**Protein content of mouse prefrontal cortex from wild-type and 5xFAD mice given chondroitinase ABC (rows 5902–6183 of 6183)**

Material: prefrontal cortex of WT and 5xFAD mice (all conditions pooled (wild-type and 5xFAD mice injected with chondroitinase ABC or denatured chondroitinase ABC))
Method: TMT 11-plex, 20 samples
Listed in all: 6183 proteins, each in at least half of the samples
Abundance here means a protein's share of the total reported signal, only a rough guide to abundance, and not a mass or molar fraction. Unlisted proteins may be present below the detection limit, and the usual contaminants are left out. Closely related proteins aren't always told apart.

rank	symbol	protein name	amount (ppm)	seen in
5902	Commd6	COMM domain containing 6	8.7	10/20
5903	Lgals3	Galectin	8.7	10/20
5904	Gpn1	GPN-loop GTPase	8.7	20/20
5905	Pld4	5'-3' exonuclease PLD4	8.7	10/20
5906	Kctd1	BTB/POZ domain-containing protein KCTD1	8.7	20/20
5907	Nos3	Nitric oxide synthase	8.6	10/20
5908	Stambpl1	AMSH-like protease	8.6	10/20
5909	Anxa1	Annexin	8.6	20/20
5910	Taf5l	TFIID_NTD2 domain-containing protein	8.6	10/20
5911	Inhca	Inhibitor of carbonic anhydrase	8.6	10/20
5912	A2NVE9	Immnuoglobulin kappa light chain	8.5	20/20
5913	Cdip1	Cell death-inducing p53-target protein 1	8.5	10/20
5914	Sp3	Sp3	8.5	10/20
5915	Dnaaf5	Dynein axonemal assembly factor 5	8.5	10/20
5916	Ighv1-18	Immunoglobulin heavy variable V1-18	8.5	10/20
5917	Ppp4r3b	SMK-1 domain-containing protein	8.5	20/20
5918	Ddx19a	ATP-dependent RNA helicase DDX19A	8.5	10/20
5919	Safb2	Scaffold attachment factor B2	8.5	10/20
5920	Dym	Dymeclin	8.4	10/20
5921	Gstt3	Glutathione S-transferase theta-3	8.4	10/20
5922	Mrpl43	Mitochondrial ribosomal protein L43	8.4	10/20
5923	Rab36	Ras-related protein Rab-36	8.4	10/20
5924	Thra	Thyroid hormone receptor alpha	8.4	10/20
5925	Ndufb2	NADH dehydrogenase [ubiquinone] 1 beta subcomplex subunit 2, mitochondrial	8.4	20/20
5926	Tmem87a	Transmembrane protein 87A	8.4	10/20
5927	Stard3	START domain-containing protein 3	8.4	10/20
5928	Serinc5	Serine incorporator 5	8.3	10/20
5929	Fadd	FAS-associated death domain protein	8.3	10/20
5930	Ncoa1	Nuclear receptor coactivator 1	8.3	20/20
5931	Alk	ALK tyrosine kinase receptor	8.3	10/20
5932	Igkv1-133	Immunoglobulin kappa variable 1-133	8.3	10/20
5933	Fggy	FGGY carbohydrate kinase domain-containing protein	8.3	20/20
5934	Pde5a	Phosphodiesterase	8.3	10/20
5935	Cox11	Cytochrome c oxidase assembly protein COX11, mitochondrial	8.3	10/20
5936	Eif1b	Eukaryotic translation initiation factor 1b	8.3	20/20
5937	Pign	GPI ethanolamine phosphate transferase 1	8.2	10/20
5938	Hdac9	Histone deacetylase	8.2	10/20
5939	Rab13	Ras-related protein Rab-13	8.2	10/20
5940	Vangl1	Vang-like protein 1	8.2	10/20
5941	Tgfbi	Transforming growth factor-beta-induced protein ig-h3	8.2	10/20
5942	Rrp1	Rrp1 protein	8.2	20/20
5943	mKIAA0285	MKIAA0285 protein	8.1	10/20
5944	Rrm2b	Ribonucleoside-diphosphate reductase subunit M2 B	8.1	10/20
5945	Med24	Mediator complex subunit 24	8.1	10/20
5946	Tmco1	Calcium load-activated calcium channel	8.1	10/20
5947	Atp11a	Phospholipid-transporting ATPase	8.1	10/20
5948	Kcnh5	Voltage-gated delayed rectifier potassium channel KCNH5	8.1	10/20
5949	Serpina1e	Alpha-1-antitrypsin 1-5	8.1	20/20
5950	Gab2	GRB2-associated-binding protein 2	8	10/20
5951	Ergic3	Endoplasmic reticulum-Golgi intermediate compartment protein 3	8	10/20
5952	Irf2bp2	Interferon regulatory factor 2-binding protein 2	8	10/20
5953	Cradd	Death domain-containing protein CRADD	7.9	20/20
5954	Cmc1	COX assembly mitochondrial protein	7.9	10/20
5955	Epha10	Ephrin type-A receptor 10	7.9	10/20
5956	Irf3	IRF tryptophan pentad repeat domain-containing protein	7.9	20/20
5957	Tspan9	Tetraspanin-9	7.9	20/20
5958	Znrf2	E3 ubiquitin-protein ligase ZNRF2	7.9	10/20
5959	Arl5a	ADP-ribosylation factor-like protein 5A	7.9	10/20
5960	Arhgef28	Rho guanine nucleotide exchange factor 28	7.9	20/20
5961	Tpgs1	Gene trap ROSA b-geo 22	7.8	20/20
5962	Adam15	Disintegrin and metalloproteinase domain-containing protein 15	7.8	20/20
5963	Gm6498	Gp_dh_N domain-containing protein	7.7	10/20
5964	Jak2	Tyrosine-protein kinase JAK2	7.7	10/20
5965	Pqbp1	Polyglutamine-binding protein 1	7.7	10/20
5966	Myl12b	Myosin regulatory light chain 12B	7.7	10/20
5967	Ascc2	CUE domain-containing protein	7.7	20/20
5968	Lonrf2	LON peptidase N-terminal domain and ring finger 2	7.7	10/20
5969	Acat2	Acetyl-CoA acetyltransferase, cytosolic	7.6	20/20
5970	Ddx4	ATP-dependent RNA helicase DDX4	7.6	10/20
5971	Pld1	Phospholipase D	7.5	10/20
5972	Stx2	Syntaxin-2	7.5	10/20
5973	Fmnl3	Formin-like protein 3	7.5	20/20
5974	Klhl9	BTB domain-containing protein	7.5	10/20
5975	Ube2d2	Ubiquitin-conjugating enzyme E2 D2	7.5	20/20
5976	Kat5	Histone acetyltransferase	7.5	10/20
5977	Gm29609	Predicted gene 29609	7.5	20/20
5978	Snx10	PX domain-containing protein	7.5	20/20
5979	Cnn2	Calponin	7.5	10/20
5980	Oas1a	2'-5'-oligoadenylate synthase 1A	7.5	10/20
5981	Map3k13	Mitogen-activated protein kinase kinase kinase 13	7.4	10/20
5982	Sumo3	Small ubiquitin-related modifier 3	7.4	20/20
5983	Gna14	Guanine nucleotide-binding protein subunit alpha-14	7.4	10/20
5984	Sema6d	Semaphorin-6D	7.4	10/20
5985	Oas1g	2'-5' oligoadenylate synthase	7.3	10/20
5986	Kdm5b	Lysine-specific demethylase 5B	7.3	10/20
5987	Snx24	Sorting nexin-24	7.3	10/20
5988	Npr2	Guanylate cyclase	7.3	10/20
5989	Khdrbs2	KH domain-containing, RNA-binding, signal transduction-associated protein 2	7.2	10/20
5990	Ric8b	Chaperone Ric-8B	7.2	20/20
5991	Fcho1	F-BAR domain only protein 1	7.2	10/20
5992	Spred2	Sprouty-related, EVH1 domain-containing protein 2	7.1	10/20
5993	Nprl3	GATOR complex protein NPRL3	7.1	20/20
5994	Npepl1	Probable aminopeptidase NPEPL1	7.1	20/20
5995	Cwc15	Spliceosome-associated protein CWC15 homolog	7.1	10/20
5996	Kif16b	Kinesin-like protein KIF16B	7.1	20/20
5997	Trip10	Cdc42-interacting protein 4	7.1	20/20
5998	Rbfox1	RNA binding protein fox-1 homolog 1	7.1	20/20
5999	Atp23	Mitochondrial inner membrane protease ATP23	7.1	10/20
6000	Nphp4	Nephrocystin-4	7	10/20
6001	Pcnx3	Pecanex-like protein 3	7	10/20
6002	Ireb2	Iron-responsive element-binding protein 2	7	10/20
6003	Adap2	Uncharacterized protein	6.9	20/20
6004	Sec24d	Sec24-related gene family, member D (S. cerevisiae)	6.9	10/20
6005	Nkiras2	NF-kappa-B inhibitor-interacting Ras-like protein 2	6.9	10/20
6006	Pbrm1	Protein polybromo-1	6.9	10/20
6007	Vxn	Vexin	6.9	10/20
6008	Pank1	Pantothenate kinase 1	6.9	10/20
6009	Mrpl23	39S ribosomal protein L23, mitochondrial	6.7	10/20
6010	Gstm2	Glutathione S-transferase Mu 2	6.7	10/20
6011	Spcs1	Microsomal signal peptidase 12 kDa subunit	6.7	10/20
6012	Lage3	EKC/KEOPS complex subunit Lage3	6.7	10/20
6013	Men1	Menin	6.7	10/20
6014	mKIAA0410	MKIAA0410 protein	6.7	10/20
6015	Lyrm7	Complex III assembly factor LYRM7	6.6	10/20
6016	Klc3	Kinesin light chain	6.6	10/20
6017	Vma22	Vacuolar ATPase assembly protein VMA22	6.6	10/20
6018	Hck	Tyrosine-protein kinase HCK	6.5	10/20
6019	Atp8b4	Phospholipid-transporting ATPase	6.5	10/20
6020	Rgma	Repulsive guidance molecule A	6.5	10/20
6021	H1f10	H1 histone family, member X	6.5	10/20
6022	Srgap1	SLIT-ROBO Rho GTPase-activating protein 1	6.5	20/20
6023	Mrpl13	Mrpl13 protein	6.5	10/20
6024	Traf2	TNF receptor-associated factor 2	6.4	10/20
6025	Acvr1b	Activin receptor type-1B	6.4	20/20
6026	Spata5	Vesicle-fusing ATPase	6.4	10/20
6027	Tsc22d2	TSC22 domain family protein 2	6.4	20/20
6028	Dennd6a	Protein DENND6A	6.4	20/20
6029	Dock5	Dedicator of cytokinesis protein 5	6.4	10/20
6030	Spag1	Sperm-associated antigen 1	6.4	10/20
6031	Gpsm2	Uncharacterized protein	6.3	10/20
6032	Szt2	KICSTOR complex protein SZT2	6.3	10/20
6033	Hbbt1	Beta-globin	6.2	20/20
6034	Ube2d3	Ubiquitin-conjugating enzyme E2 D3	6.2	20/20
6035	Abracl	ABRA C-terminal-like protein	6.2	20/20
6036	Mbd2	Methyl-CpG-binding domain protein 2	6.1	10/20
6037	Arglu1	Arginine and glutamate-rich protein 1	6.1	10/20
6038	Map2k5	Dual specificity mitogen-activated protein kinase kinase 5	6.1	20/20
6039	Nars	Asparagine--tRNA ligase	6.1	10/20
6040	Hspa1l	Heat shock 70 kDa protein 1-like	6.1	10/20
6041	Ckm	Creatine kinase M-type	6	10/20
6042	Pcnx1	Pecanex-like protein 1	5.9	10/20
6043	Atxn1	Ataxin-1	5.9	10/20
6044	Tubg2	Tubulin gamma chain	5.8	10/20
6045	Aldoart1	Fructose-bisphosphate aldolase	5.8	10/20
6046	Rps4l	40S ribosomal protein S4	5.8	10/20
6047	Cybc1	Cytochrome b-245 chaperone 1	5.7	10/20
6048	Tubb1	Tubulin beta-1 chain	5.7	10/20
6049	Pde1c	Phosphodiesterase	5.7	10/20
6050	Trip4	Activating signal cointegrator 1	5.7	10/20
6051	Slc7a10	Asc-type amino acid transporter 1	5.7	10/20
6052	Chd3	DNA helicase	5.7	10/20
6053	Gtf2h1	General transcription factor IIH subunit 1	5.7	20/20
6054	mKIAA0705	MKIAA0705 protein	5.6	10/20
6055	Nicol1	NELL2-interacting cell ontogeny regulator 1	5.6	10/20
6056	H2bc26	Histone H2B type 3-B	5.6	20/20
6057	Pyurf	Protein preY, mitochondrial	5.6	10/20
6058	Zgpat	Zinc finger CCCH-type with G patch domain-containing protein	5.5	20/20
6059	Sema4f	Semaphorin M	5.5	10/20
6060	Celf5	CUGBP, Elav-like family member 5	5.5	20/20
6061	Klhl8	Kelch-like protein 8	5.5	10/20
6062	Ebp	3-beta-hydroxysteroid-Delta(8),Delta(7)-isomerase	5.5	10/20
6063	Pcdhga7	Protocadherin gamma A7	5.5	10/20
6064	Abcc1	Multidrug resistance-associated protein 1	5.5	10/20
6065	Ighv1-74	Immunoglobulin heavy variable V1-74	5.5	10/20
6066	Pnkp	Bifunctional polynucleotide phosphatase/kinase	5.4	10/20
6067	Kdm1a	Lysine-specific histone demethylase 1A	5.4	10/20
6068	Amot	Angiomotin	5.4	10/20
6069	Pcdhga8	MKIAA0327 protein	5.4	10/20
6070	Plxnb3	Plexin B3	5.4	10/20
6071	Drap1	Dr1-associated corepressor	5.3	10/20
6072	Mbnl2	Muscleblind-like protein 2	5.3	20/20
6073	Rab26	Uncharacterized protein	5.2	20/20
6074	Gabra5	Gamma-aminobutyric acid receptor subunit alpha-5	5.2	10/20
6075	Tmem38a	Trimeric intracellular cation channel type A	5.2	20/20
6076	Pmvk	Phosphomevalonate kinase	5.2	10/20
6077	Slco1a4	Solute carrier organic anion transporter family member 1A4	5.2	10/20
6078	Ranbp17	Ran-binding protein 17	5.2	10/20
6079	Mtif3	Mitochondrial translational initiation factor 3	5.2	10/20
6080	Pgpep1	Pyroglutamyl-peptidase 1	5.2	10/20
6081	Ints1	Integrator complex subunit 1	5.2	10/20
6082	Cnnm4	Metal transporter CNNM4	5.2	10/20
6083	Sik2	Serine/threonine-protein kinase SIK2	5.1	10/20
6084	Uaca	Uveal autoantigen with coiled-coil domains and ankyrin repeats	5.1	10/20
6085	Ipo8	Importin-8	5.1	20/20
6086	Sidt2	Uncharacterized protein	5.1	10/20
6087	Anks1	Ankyrin repeat and SAM domain containing 1	5	10/20
6088	mKIAA0138	MKIAA0138 protein	5	10/20
6089	Phc2	Polyhomeotic-like protein 2	5	10/20
6090	Ythdf1	YTH domain-containing family protein 1	5	10/20
6091	Ephb1	Ephrin type-B receptor 1	4.9	10/20
6092	P4htm	Transmembrane prolyl 4-hydroxylase	4.9	10/20
6093	Zng1	Zinc-regulated GTPase metalloprotein activator 1	4.8	10/20
6094	Rapgef6	Rap guanine nucleotide exchange factor (GEF) 6	4.8	10/20
6095	Dcx	Uncharacterized protein	4.8	10/20
6096	Tp53bp2	Apoptosis-stimulating of p53 protein 2	4.8	10/20
6097	Orm2	Alpha-1-acid glycoprotein 2	4.7	20/20
6098	Ints14	Integrator complex subunit 14	4.6	10/20
6099	Abcb11	Bile salt export pump	4.5	10/20
6100	Slc1a6	Amino acid transporter	4.5	10/20
6101	Znrf1	RING-type domain-containing protein	4.4	10/20
6102	Tbc1d9	TBC1 domain family member 9	4.4	10/20
6103	Pabpc1l	Polyadenylate-binding protein 1-like	4.4	10/20
6104	Samd4a	Protein Smaug homolog 1	4.4	10/20
6105	Wdsub1	WD repeat, SAM and U-box domain-containing protein 1	4.3	20/20
6106	Tox	Thymocyte selection-associated high mobility group box protein TOX	4.3	10/20
6107	Klhl26	Kelch-like protein 26	4.3	10/20
6108	Rab3d	Ras-related protein Rab-3	4.3	10/20
6109	Sil1	Nucleotide exchange factor SIL1	4.3	20/20
6110	Flrt1	Leucine-rich repeat transmembrane protein FLRT1	4.3	10/20
6111	Prph	Peripherin	4.2	10/20
6112	Rps6kb1	Ribosomal protein S6 kinase beta-1	4.2	20/20
6113	Cdc40	Pre-mRNA-processing factor 17	4.2	10/20
6114	Drp2	Dystrophin-related protein 2	4.1	10/20
6115	Pcdhb21	Cadherin domain-containing protein	4.1	10/20
6116	Pfdn4	Prefoldin 4	4.1	10/20
6117	Spata13	Spermatogenesis-associated protein 13	4.1	10/20
6118	Ppil2	RING-type E3 ubiquitin-protein ligase PPIL2	4	10/20
6119	U2af1l4	Splicing factor U2AF 26 kDa subunit	4	10/20
6120	Slc25a13	Slc25a13 protein	3.9	10/20
6121	Fhip2b	FHF complex subunit HOOK-interacting protein 2B	3.9	10/20
6122	Pcdhgb4	Protocadherin gamma B4	3.8	10/20
6123	Htr2a	5-hydroxytryptamine receptor 2A	3.8	10/20
6124	Prkcq	Protein kinase C	3.8	20/20
6125	Slc4a2	Anion exchange protein	3.8	10/20
6126	Rbfox2	RNA binding protein fox-1 homolog 2	3.7	20/20
6127	Ddrgk1	DDRGK domain-containing protein 1	3.6	10/20
6128	Gga2	ADP-ribosylation factor-binding protein GGA2	3.6	20/20
6129	Naa16	N-alpha-acetyltransferase 16, NatA auxiliary subunit	3.6	10/20
6130	Fgf14	Fibroblast growth factor	3.6	10/20
6131	H2bc21	Histone H2B type 2-E	3.6	10/20
6132	Stag1	Cohesin subunit SA-1	3.6	10/20
6133	Satb1	DNA-binding protein SATB1	3.5	10/20
6134	Tor2a	Prosalusin	3.5	10/20
6135	Kctd12b	Potassium channel tetramerisation domain-containing 12b	3.5	10/20
6136	Syt9	Synaptotagmin-9	3.4	10/20
6137	Brd2	Bromodomain-containing protein 2	3.4	10/20
6138	Gabrg1	Gamma-aminobutyric acid receptor subunit gamma-1	3.4	10/20
6139	Cfd	Adipsin	3.4	10/20
6140	Mug2	Murinoglobulin-2	3.3	10/20
6141	Slc7a1	Uncharacterized protein	3.3	10/20
6142	Ccnyl1	Cyclin-Y-like protein 1	3.3	10/20
6143	H2bc1	Histone H2B type 1-A	3.2	10/20
6144	Slc6a6	Sodium- and chloride-dependent taurine transporter	3.2	10/20
6145	Wnk3	Non-specific serine/threonine protein kinase	3.2	10/20
6146	Ppp2r1b	Serine/threonine-protein phosphatase 2A 65 kDa regulatory subunit A beta isoform	3.1	10/20
6147	Ube2q2	Ubiquitin-conjugating enzyme E2 Q2	3	10/20
6148	Gbp6	Mpa2l protein	3	10/20
6149	Cenpf	Centromere protein F	3	10/20
6150	Rabl2	Rab-like protein 2A	2.9	10/20
6151	Tnks2	Poly [ADP-ribose] polymerase tankyrase-2	2.9	10/20
6152	Mup22	Major urinary protein 1	2.9	10/20
6153	Pkn2	Protein kinase C	2.9	10/20
6154	Ankrd13a	Ankyrin repeat domain-containing protein 13A	2.9	20/20
6155	Grin2d	Glutamate receptor	2.9	20/20
6156	Rnf157	RING-type domain-containing protein	2.8	10/20
6157	Aif1l	Allograft inflammatory factor 1-like	2.8	10/20
6158	Tlnrd1	Talin rod domain-containing protein 1	2.8	10/20
6159	Mdn1	Midasin	2.7	10/20
6160	Atxn3	Ubiquitinyl hydrolase 1	2.7	10/20
6161	Kif27	Kinesin-like protein KIF27	2.7	10/20
6162	Ctnna3	Catenin (Cadherin associated protein), alpha 3	2.6	10/20
6163	Mast2	Non-specific serine/threonine protein kinase	2.6	10/20
6164	Kcnh2	Ether-a-go-go-related gene potassium channel 1	2.4	10/20
6165	Serpina3m	Serine protease inhibitor A3M	2.3	10/20
6166	Afg3l1	Mitochondrial inner membrane m-AAA protease component AFG3L1	2.3	10/20
6167	A2m	Alpha-2-macroglobulin-P	2.3	10/20
6168	Thoc6	THO complex subunit 6 homolog	2.2	10/20
6169	Mthfr	Methylenetetrahydrofolate reductase	2.2	10/20
6170	Ralgapa2	Ral GTPase-activating protein subunit alpha-2	1.9	10/20
6171	Tcp-1	T-complex polypeptide 1	1.8	10/20
6172	Q3U452	ATP synthase subunit alpha	1.7	10/20
6173	Sfn	14-3-3 protein sigma	1.6	10/20
6174	Atp5o	ATP synthase subunit O, mitochondrial	1.6	10/20
6175	Hars	Histidine--tRNA ligase, cytoplasmic	1.5	10/20
6176	Gstp3	GST class-pi	1.4	10/20
6177	Hk3	Hexokinase	1.3	10/20
6178	C4a	Complement C4-A	1.3	10/20
6179	Large1	Like-glycosyltransferase	1.3	10/20
6180	Eif4a3l1	RNA helicase	1.2	10/20
6181	Atp7a	Copper-transporting ATPase 1	1.2	10/20
6182	Ddi1	Protein DDI1 homolog 1	0.85	10/20
6183	Col4a5	Col4a5 protein	0.37	10/20